nusA, Transcription termination/antitermination protein NusA in Staphylococcus aureus [Q2G2D2]

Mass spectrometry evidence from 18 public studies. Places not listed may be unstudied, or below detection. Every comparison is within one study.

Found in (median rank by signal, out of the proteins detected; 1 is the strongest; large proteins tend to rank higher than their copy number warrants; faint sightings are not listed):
* cultured cells: rank 190 of 1300 (18 studies, middle half 130 to 230)

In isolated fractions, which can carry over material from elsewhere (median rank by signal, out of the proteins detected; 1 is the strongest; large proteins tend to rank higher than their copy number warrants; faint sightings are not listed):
* cultured cells, culture medium: rank 320 of 1400 (1 study)

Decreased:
* secreted proteins from Staphylococcus aureus USA300 LAC cultures grown in TSB | 6 h vs 3 h of growth | 1.9× (n=4)
* secreted proteins from Staphylococcus aureus USA300 LAC cultures grown in TSB | 16 h vs 3 h of growth | 2× (n=4)

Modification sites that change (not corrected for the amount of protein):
* T189 phosphorylation (Q2G2D2): Staphylococcus aureus NCTC 8325 cells | acidic pH 5.5 vs pH 7.4, wild type | 2.1× lower (n=4)
* T190 phosphorylation (Q2G2D2): Staphylococcus aureus NCTC 8325 cells | acidic pH 5.5 vs pH 7.4, wild type | 2.3× lower (n=4)